His-Val

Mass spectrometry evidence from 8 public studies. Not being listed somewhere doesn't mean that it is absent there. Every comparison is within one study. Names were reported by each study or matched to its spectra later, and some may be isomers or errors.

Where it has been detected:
* cultured cells (Eggerthella lenta) — 1 study
* cultured cells (Fusobacterium nucleatum) — 1 study
* jejunum lumen (Homo sapiens) — 1 study
* feces (Homo sapiens) — 1 study
* A549 cells (Homo sapiens) — 1 study
* A549 cells (Homo sapiens with Rickettsia parkeri) — 1 study
* cecal contents (Mus musculus) — 1 study
* cecal contents (Mus musculus with Eggerthella lenta) — 1 study
* large intestine contents (Mus musculus) — 1 study
* large intestine contents (Mus musculus with Eggerthella lenta) — 1 study
* small intestine contents (Mus musculus) — 1 study
* small intestine contents (Mus musculus with Eggerthella lenta) — 1 study
* heart (Mus musculus) — 1 study
* cultured cells (Veillonella parvula) — 1 study
* small intestine lumen (microbial community with Homo sapiens) — 1 study
* stool (microbial community with Homo sapiens) — 1 study
* feces (microbial community with Homo sapiens) — 1 study

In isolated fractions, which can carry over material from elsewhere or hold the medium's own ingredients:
* cultured cells, culture medium (Veillonella parvula) — 1 study

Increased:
* age 2 months vs birth, in feces of infants and young children: 2x (n=40)
* age 6 months vs birth, in feces of infants and young children: 1.6x (n=40)